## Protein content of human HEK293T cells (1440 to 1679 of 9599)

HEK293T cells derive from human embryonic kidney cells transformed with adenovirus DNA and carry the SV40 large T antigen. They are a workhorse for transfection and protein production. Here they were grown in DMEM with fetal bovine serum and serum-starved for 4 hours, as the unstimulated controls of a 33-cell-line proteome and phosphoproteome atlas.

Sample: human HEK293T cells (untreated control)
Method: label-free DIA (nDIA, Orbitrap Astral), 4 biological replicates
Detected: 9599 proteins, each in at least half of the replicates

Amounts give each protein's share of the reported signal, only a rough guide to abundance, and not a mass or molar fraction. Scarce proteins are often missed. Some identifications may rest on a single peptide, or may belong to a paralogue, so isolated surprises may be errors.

1440. DDX23, Probable ATP-dependent RNA helicase DDX23 [Q9BUQ8] [0.011%]
1441. EMG1, Ribosomal RNA small subunit methyltransferase NEP1 [Q92979] [0.011%]
1442. PPT1, Palmitoyl-protein thioesterase 1 [P50897] [0.011%]
1443. PHF5A, PHD finger-like domain-containing protein 5A [Q7RTV0] [0.011%]
1444. ABRACL, Costars family protein ABRACL [Q9P1F3] [0.011%]
1445. USP39, Ubiquitin carboxyl-terminal hydrolase 39 [Q53GS9] [0.011%]
1446. CAPNS1, Calpain small subunit 1 [P04632] [0.011%]
1447. REXO2, Oligoribonuclease, mitochondrial [Q9Y3B8] [0.011%]
1448. TPP1, Tripeptidyl-peptidase 1 [O14773] [0.011%]
1449. GLS, Glutaminase kidney isoform, mitochondrial [O94925] [0.011%]
1450. TSPO, Translocator protein [P30536] [0.011%]
1451. NDUFAB1, Acyl carrier protein, mitochondrial [O14561] [0.011%]
1452. PYCR3, Pyrroline-5-carboxylate reductase 3 [Q53H96] [0.011%]
1453. CPSF7, Cleavage and polyadenylation specificity factor subunit 7 [Q8N684] [0.011%]
1454. ENOPH1, Enolase-phosphatase E1 [Q9UHY7] [0.011%]
1455. IK, Protein Red [Q13123] [0.011%]
1456. SLC35B2, Adenosine 3'-phospho 5'-phosphosulfate transporter 1 [Q8TB61] [0.011%]
1457. AP2B1, AP-2 complex subunit beta [P63010] [0.011%]
1458. SCFD1, Sec1 family domain-containing protein 1 [Q8WVM8] [0.011%]
1459. DCTN1, Dynactin subunit 1 [Q14203] [0.011%]
1460. EDC4, Enhancer of mRNA-decapping protein 4 [Q6P2E9] [0.011%]
1461. LIMA1, LIM domain and actin-binding protein 1 [Q9UHB6] [0.011%]
1462. POLDIP3, Polymerase delta-interacting protein 3 [Q9BY77] [0.011%]
1463. DHCR7, 7-dehydrocholesterol reductase [Q9UBM7] [0.011%]
1464. DHCR24, Delta(24)-sterol reductase [Q15392] [0.011%]
1465. CHERP, Calcium homeostasis endoplasmic reticulum protein [Q8IWX8] [0.011%]
1466. DAZAP1, DAZ-associated protein 1 [Q96EP5] [0.011%]
1467. MRPL1, Large ribosomal subunit protein uL1m [Q9BYD6] [0.011%]
1468. NUP155, Nuclear pore complex protein Nup155 [O75694] [0.011%]
1469. KTN1, Kinectin [Q86UP2] [0.011%]
1470. NOMO2, BOS complex subunit NOMO2 [Q5JPE7] [0.011%]
1471. SLTM, SAFB-like transcription modulator [Q9NWH9] [0.011%]
1472. SURF4, Surfeit locus protein 4 [O15260] [0.011%]
1473. ABCF2, ATP-binding cassette sub-family F member 2 [Q9UG63] [0.011%]
1474. GLUL, Glutamine synthetase [P15104] [0.011%]
1475. ACOT13, Acyl-coenzyme A thioesterase 13 [Q9NPJ3] [0.011%]
1476. ME2, NAD-dependent malic enzyme, mitochondrial [P23368] [0.011%]
1477. RRP1, Ribosomal RNA processing protein 1 homolog A [P56182] [0.011%]
1478. SON, Protein SON [P18583] [0.011%]
1479. ANAPC7, Anaphase-promoting complex subunit 7 [Q9UJX3] [0.011%]
1480. EIF5A2, Eukaryotic translation initiation factor 5A-2 [Q9GZV4] [0.011%]
1481. TTC4, Tetratricopeptide repeat protein 4 [O95801] [0.011%]
1482. AGL, Glycogen debranching enzyme [P35573] [0.011%]
1483. ACTL6B, Actin-like protein 6B [O94805] [0.011%]
1484. RTF1, RNA polymerase-associated protein RTF1 homolog [Q92541] [0.011%]
1485. PDCD4, Programmed cell death protein 4 [Q53EL6] [0.011%]
1486. SLC25A1, Tricarboxylate transport protein, mitochondrial [P53007] [0.011%]
1487. SERPINB8, Serpin B8 [P50452] [0.011%]
1488. GATD1, Glutamine amidotransferase-like class 1 domain-containing protein 1 [Q8NB37] [0.011%]
1489. CHCHD2, Coiled-coil-helix-coiled-coil-helix domain-containing protein 2 [Q9Y6H1] [0.011%]
1490. DYNC2H1, Cytoplasmic dynein 2 heavy chain 1 [Q8NCM8] [0.011%]
1491. MTPN, Myotrophin [P58546] [0.011%]
1492. POLA1, DNA polymerase alpha catalytic subunit [P09884] [0.011%]
1493. POLR2B, DNA-directed RNA polymerase II subunit RPB2 [P30876] [0.011%]
1494. RCN2, Reticulocalbin-2 [Q14257] [0.011%]
1495. RNPS1, RNA-binding protein with serine-rich domain 1 [Q15287] [0.011%]
1496. SAMM50, Sorting and assembly machinery component 50 homolog [Q9Y512] [0.011%]
1497. PLOD2, Procollagen-lysine,2-oxoglutarate 5-dioxygenase 2 [O00469] [0.011%]
1498. NCAPG, Condensin complex subunit 3 [Q9BPX3] [0.011%]
1499. CTPS2, CTP synthase 2 [Q9NRF8] [0.011%]
1500. MAP4K4, Mitogen-activated protein kinase kinase kinase kinase 4 [O95819] [0.011%]
1501. GAPVD1, GTPase-activating protein and VPS9 domain-containing protein 1 [Q14C86] [0.011%]
1502. PAK1, Serine/threonine-protein kinase PAK 1 [Q13153] [0.011%]
1503. OSTC, Oligosaccharyltransferase complex subunit OSTC [Q9NRP0] [0.011%]
1504. TM9SF3, Transmembrane 9 superfamily member 3 [Q9HD45] [0.011%]
1505. SEC23IP, SEC23-interacting protein [Q9Y6Y8] [0.011%]
1506. FRMPD1, FERM and PDZ domain-containing protein 1 [Q5SYB0] [0.011%]
1507. PMPCA, Mitochondrial-processing peptidase subunit alpha [Q10713] [0.011%]
1508. QDPR, Dihydropteridine reductase [P09417] [0.011%]
1509. MARCKSL1, MARCKS-related protein [P49006] [0.011%]
1510. EIF4E, Eukaryotic translation initiation factor 4E [P06730] [0.011%]
1511. CUL4B, Cullin-4B [Q13620] [0.011%]
1512. DHX30, ATP-dependent RNA helicase DHX30 [Q7L2E3] [0.011%]
1513. ATP6V0C, V-type proton ATPase 16 kDa proteolipid subunit c [P27449] [0.011%]
1514. CTSA, Lysosomal protective protein [P10619] [0.011%]
1515. MOGS, Mannosyl-oligosaccharide glucosidase [Q13724] [0.011%]
1516. TUBA1C, Tubulin alpha-1C chain [Q9BQE3] [0.011%]
1517. RAB35, Ras-related protein Rab-35 [Q15286] [0.011%]
1518. EXOSC3, Exosome complex component RRP40 [Q9NQT5] [0.011%]
1519. SEPHS1, Selenide, water dikinase 1 [P49903] [0.011%]
1520. COPS7A, COP9 signalosome complex subunit 7a [Q9UBW8] [0.011%]
1521. NIBAN2, Protein Niban 2 [Q96TA1] [0.011%]
1522. AAMP, Angio-associated migratory cell protein [Q13685] [0.011%]
1523. UBQLN1, Ubiquilin-1 [Q9UMX0] [0.011%]
1524. TOR1AIP1, Torsin-1A-interacting protein 1 [Q5JTV8] [0.011%]
1525. BOP1, Ribosome biogenesis protein BOP1 [Q14137] [0.011%]
1526. MYG1, MYG1 exonuclease [Q9HB07] [0.011%]
1527. UTP14A, U3 small nucleolar RNA-associated protein 14 homolog A [Q9BVJ6] [0.011%]
1528. CLPX, ATP-dependent clpX-like chaperone, mitochondrial [O76031] [0.011%]
1529. TIGAR, Fructose-2,6-bisphosphatase TIGAR [Q9NQ88] [0.011%]
1530. PRXL2A, Peroxiredoxin-like 2A [Q9BRX8] [0.011%]
1531. EIF1, Eukaryotic translation initiation factor 1 [P41567] [0.011%]
1532. CCAR1, Cell division cycle and apoptosis regulator protein 1 [Q8IX12] [0.011%]
1533. ABHD14B, Putative protein-lysine deacylase ABHD14B [Q96IU4] [0.011%]
1534. GFPT1, Glutamine--fructose-6-phosphate aminotransferase [isomerizing] 1 [Q06210] [0.011%]
1535. EIF2A, Eukaryotic translation initiation factor 2A [Q9BY44] [0.011%]
1536. PMM2, Phosphomannomutase 2 [O15305] [0.011%]
1537. PRPF31, U4/U6 small nuclear ribonucleoprotein Prp31 [Q8WWY3] [0.011%]
1538. EIF2AK2, Interferon-induced, double-stranded RNA-activated protein kinase [P19525] [0.011%]
1539. BID, BH3-interacting domain death agonist [P55957] [0.011%]
1540. PPP1R12A, Protein phosphatase 1 regulatory subunit 12A [O14974] [0.011%]
1541. OSGEP, tRNA N6-adenosine threonylcarbamoyltransferase [Q9NPF4] [0.011%]
1542. ITGAE, Integrin alpha-E [P38570] [0.011%]
1543. DNAAF5, Dynein axonemal assembly factor 5 [Q86Y56] [0.011%]
1544. CDC73, Parafibromin [Q6P1J9] [0.011%]
1545. AKR1A1, Aldo-keto reductase family 1 member A1 [P14550] [0.011%]
1546. RRBP1, Ribosome-binding protein 1 [Q9P2E9] [0.011%]
1547. BTF3L4, Transcription factor BTF3 homolog 4 [Q96K17] [0.011%]
1548. RPL36A, Large ribosomal subunit protein eL42 [P83881] [0.011%]
1549. EML4, Echinoderm microtubule-associated protein-like 4 [Q9HC35] [0.011%]
1550. PPP2R5C, Serine/threonine-protein phosphatase 2A 56 kDa regulatory subunit gamma isoform [Q13362] [0.011%]
1551. PUS7, Pseudouridylate synthase 7 homolog [Q96PZ0] [0.011%]
1552. ZC3H11A, Zinc finger CCCH domain-containing protein 11A [O75152] [0.011%]
1553. POLD1, DNA polymerase delta catalytic subunit [P28340] [0.011%]
1554. POLDIP2, Polymerase delta-interacting protein 2 [Q9Y2S7] [0.011%]
1555. GINS2, DNA replication complex GINS protein PSF2 [Q9Y248] [0.011%]
1556. KIF11, Kinesin-like protein KIF11 [P52732] [0.01%]
1557. SEC61A2, Protein transport protein Sec61 subunit alpha isoform 2 [Q9H9S3] [0.01%]
1558. EIF4G3, Eukaryotic translation initiation factor 4 gamma 3 [O43432] [0.01%]
1559. CTNNBL1, Beta-catenin-like protein 1 [Q8WYA6] [0.01%]
1560. MTDH, Protein LYRIC [Q86UE4] [0.01%]
1561. PFDN4, Prefoldin subunit 4 [Q9NQP4] [0.01%]
1562. PMVK, Phosphomevalonate kinase [Q15126] [0.01%]
1563. PAPSS1, Bifunctional 3'-phosphoadenosine 5'-phosphosulfate synthase 1 [O43252] [0.01%]
1564. KLC2, Kinesin light chain 2 [Q9H0B6] [0.01%]
1565. DNM3, Dynamin-3 [Q9UQ16] [0.01%]
1566. ACBD3, Golgi resident protein GCP60 [Q9H3P7] [0.01%]
1567. LOC102724159, Utp12 domain-containing protein [A0A0B4J2E5] [0.01%]
1568. FAM98A, Protein FAM98A [Q8NCA5] [0.01%]
1569. NDUFS3, NADH dehydrogenase [ubiquinone] iron-sulfur protein 3, mitochondrial [O75489] [0.01%]
1570. WDR12, Ribosome biogenesis protein WDR12 [Q9GZL7] [0.01%]
1571. SF3A2, Splicing factor 3A subunit 2 [Q15428] [0.01%]
1572. MRPS17, Small ribosomal subunit protein uS17m [Q9Y2R5] [0.01%]
1573. GRSF1, G-rich sequence factor 1 [Q12849] [0.01%]
1574. BDH2, Dehydrogenase/reductase SDR family member 6 [Q9BUT1] [0.01%]
1575. KLC1, Kinesin light chain 1 [Q07866] [0.01%]
1576. ACAA2, 3-ketoacyl-CoA thiolase, mitochondrial [P42765] [0.01%]
1577. TST, Thiosulfate sulfurtransferase [Q16762] [0.01%]
1578. NCLN, BOS complex subunit NCLN [Q969V3] [0.01%]
1579. TRMT10C, tRNA methyltransferase 10 homolog C [Q7L0Y3] [0.01%]
1580. MBOAT7, Membrane-bound acylglycerophosphatidylinositol O-acyltransferase MBOAT7 [Q96N66] [0.01%]
1581. CPSF1, Cleavage and polyadenylation specificity factor subunit 1 [Q10570] [0.01%]
1582. AK5, Adenylate kinase isoenzyme 5 [Q9Y6K8] [0.01%]
1583. CSNK2B, Casein kinase II subunit beta [P67870] [0.01%]
1584. RBM12, RNA-binding protein 12 [Q9NTZ6] [0.01%]
1585. THOC6, THO complex subunit 6 [Q86W42] [0.01%]
1586. POR, NADPH--cytochrome P450 reductase [P16435] [0.01%]
1587. NCSTN, Nicastrin [Q92542] [0.01%]
1588. PRPF4, U4/U6 small nuclear ribonucleoprotein Prp4 [O43172] [0.01%]
1589. PRRC2A, Protein PRRC2A [P48634] [0.01%]
1590. CWC15, Spliceosome-associated protein CWC15 homolog [Q9P013] [0.01%]
1591. SYPL1, Synaptophysin-like protein 1 [Q16563] [0.01%]
1592. NUCKS1, Nuclear ubiquitous casein and cyclin-dependent kinase substrate 1 [Q9H1E3] [0.01%]
1593. MTCH1, Mitochondrial carrier homolog 1 [Q9NZJ7] [0.01%]
1594. IDH3B, Isocitrate dehydrogenase [NAD] subunit beta, mitochondrial [O43837] [0.01%]
1595. HAT1, Histone acetyltransferase type B catalytic subunit [O14929] [0.01%]
1596. NAA10, N-alpha-acetyltransferase 10 [P41227] [0.01%]
1597. ALDH3A2, Aldehyde dehydrogenase family 3 member A2 [P51648] [0.01%]
1598. NIPSNAP2, Protein NipSnap homolog 2 [O75323] [0.01%]
1599. WDR3, WD repeat-containing protein 3 [Q9UNX4] [0.01%]
1600. CUL3, Cullin-3 [Q13618] [0.01%]
1601. CAPNS2, Calpain small subunit 2 [Q96L46] [0.01%]
1602. UTP18, U3 small nucleolar RNA-associated protein 18 homolog [Q9Y5J1] [0.01%]
1603. PRKACB, cAMP-dependent protein kinase catalytic subunit beta [P22694] [0.01%]
1604. CTSB, Cathepsin B [P07858] [0.01%]
1605. CFL2, Cofilin-2 [Q9Y281] [0.01%]
1606. COPS3, COP9 signalosome complex subunit 3 [Q9UNS2] [0.01%]
1607. ARFIP1, Arfaptin-1 [P53367] [0.01%]
1608. PTGES2, Prostaglandin E synthase 2 [Q9H7Z7] [0.01%]
1609. NHP2, H/ACA ribonucleoprotein complex subunit 2 [Q9NX24] [0.01%]
1610. AGPS, Alkyldihydroxyacetonephosphate synthase, peroxisomal [O00116] [0.01%]
1611. DDI2, Protein DDI1 homolog 2 [Q5TDH0] [0.01%]
1612. SCRN1, Secernin-1 [Q12765] [0.01%]
1613. TES, Testin [Q9UGI8] [0.01%]
1614. RBM22, Pre-mRNA-splicing factor RBM22 [Q9NW64] [0.01%]
1615. SCD, Stearoyl-CoA desaturase [O00767] [0.01%]
1616. SNAPIN, SNARE-associated protein Snapin [O95295] [0.01%]
1617. FAF2, FAS-associated factor 2 [Q96CS3] [0.01%]
1618. UFC1, Ubiquitin-fold modifier-conjugating enzyme 1 [Q9Y3C8] [0.01%]
1619. CHRAC1, Chromatin accessibility complex protein 1 [Q9NRG0] [0.01%]
1620. MRPL9, Large ribosomal subunit protein bL9m [Q9BYD2] [0.01%]
1621. IMPDH1, Inosine-5'-monophosphate dehydrogenase 1 [P20839] [0.01%]
1622. TM9SF4, Transmembrane 9 superfamily member 4 [Q92544] [0.01%]
1623. GGH, Gamma-glutamyl hydrolase [Q92820] [0.01%]
1624. USP7, Ubiquitin carboxyl-terminal hydrolase 7 [Q93009] [0.01%]
1625. SAP18, Histone deacetylase complex subunit SAP18 [O00422] [0.01%]
1626. UFM1, Ubiquitin-fold modifier 1 [P61960] [0.01%]
1627. TM9SF2, Transmembrane 9 superfamily member 2 [Q99805] [0.01%]
1628. UROD, Uroporphyrinogen decarboxylase [P06132] [0.0099%]
1629. SNRPB2, U2 small nuclear ribonucleoprotein B'' [P08579] [0.0099%]
1630. NDUFB3, NADH dehydrogenase [ubiquinone] 1 beta subcomplex subunit 3 [O43676] [0.0099%]
1631. IMP4, U3 small nucleolar ribonucleoprotein protein IMP4 [Q96G21] [0.0099%]
1632. TUBG1, Tubulin gamma-1 chain [P23258] [0.0099%]
1633. MRPL14, Large ribosomal subunit protein uL14m [Q6P1L8] [0.0099%]
1634. PLOD1, Procollagen-lysine,2-oxoglutarate 5-dioxygenase 1 [Q02809] [0.0099%]
1635. SNAP29, Synaptosomal-associated protein 29 [O95721] [0.0099%]
1636. OCIAD1, OCIA domain-containing protein 1 [Q9NX40] [0.0099%]
1637. NRAS, GTPase NRas [P01111] [0.0099%]
1638. CYRIB, CYFIP-related Rac1 interactor B [Q9NUQ9] [0.0099%]
1639. NLN, Neurolysin, mitochondrial [Q9BYT8] [0.0099%]
1640. HTT, Huntingtin [P42858] [0.0099%]
1641. EIF2B3, Translation initiation factor eIF2B subunit gamma [Q9NR50] [0.0099%]
1642. RPS29, Small ribosomal subunit protein uS14 [P62273] [0.0099%]
1643. MRPL45, Large ribosomal subunit protein mL45 [Q9BRJ2] [0.0099%]
1644. UTP15, U3 small nucleolar RNA-associated protein 15 homolog [Q8TED0] [0.0099%]
1645. PGP, Glycerol-3-phosphate phosphatase [A6NDG6] [0.0098%]
1646. NDUFA12, NADH dehydrogenase [ubiquinone] 1 alpha subcomplex subunit 12 [Q9UI09] [0.0098%]
1647. NOP53, Ribosome biogenesis protein NOP53 [Q9NZM5] [0.0098%]
1648. NDUFS7, NADH dehydrogenase [ubiquinone] iron-sulfur protein 7, mitochondrial [O75251] [0.0098%]
1649. SH3GLB1, Endophilin-B1 [Q9Y371] [0.0098%]
1650. MRPL22, Large ribosomal subunit protein uL22m [Q9NWU5] [0.0098%]
1651. BAG2, BAG family molecular chaperone regulator 2 [O95816] [0.0098%]
1652. NSA2, Ribosome biogenesis protein NSA2 homolog [O95478] [0.0098%]
1653. CWF19L1, CWF19-like protein 1 [Q69YN2] [0.0098%]
1654. SCRIB, Protein scribble homolog [Q14160] [0.0098%]
1655. SUPT4H1, Transcription elongation factor SPT4 [P63272] [0.0098%]
1656. ABCD3, ATP-binding cassette sub-family D member 3 [P28288] [0.0098%]
1657. NCDN, Neurochondrin [Q9UBB6] [0.0098%]
1658. LIN7C, Protein lin-7 homolog C [Q9NUP9] [0.0098%]
1659. CYRIA, CYFIP-related Rac1 interactor A [Q9H0Q0] [0.0097%]
1660. STX7, Syntaxin-7 [O15400] [0.0097%]
1661. TSFM, Elongation factor Ts, mitochondrial [P43897] [0.0097%]
1662. FAM50A, Protein FAM50A [Q14320] [0.0097%]
1663. MSI2, RNA-binding protein Musashi homolog 2 [Q96DH6] [0.0097%]
1664. CAPN2, Calpain-2 catalytic subunit [P17655] [0.0097%]
1665. NDUFB4, NADH dehydrogenase [ubiquinone] 1 beta subcomplex subunit 4 [O95168] [0.0097%]
1666. PHF6, PHD finger protein 6 [Q8IWS0] [0.0097%]
1667. RFC3, Replication factor C subunit 3 [P40938] [0.0097%]
1668. BAX, Apoptosis regulator BAX [Q07812] [0.0097%]
1669. CLPB, Mitochondrial disaggregase [Q9H078] [0.0097%]
1670. DCTN4, Dynactin subunit 4 [Q9UJW0] [0.0097%]
1671. RECQL, ATP-dependent DNA helicase Q1 [P46063] [0.0097%]
1672. CSTF3, Cleavage stimulation factor subunit 3 [Q12996] [0.0097%]
1673. NAE1, NEDD8-activating enzyme E1 regulatory subunit [Q13564] [0.0097%]
1674. MRPL10, Large ribosomal subunit protein uL10m [Q7Z7H8] [0.0096%]
1675. AP3M1, AP-3 complex subunit mu-1 [Q9Y2T2] [0.0096%]
1676. RAP1GDS1, Rap1 GTPase-GDP dissociation stimulator 1 [P52306] [0.0096%]
1677. RAD50, DNA repair protein RAD50 [Q92878] [0.0096%]
1678. MMGT1, ER membrane protein complex subunit 5 [Q8N4V1] [0.0096%]
1679. CKMT1A, Creatine kinase U-type, mitochondrial [P12532] [0.0096%]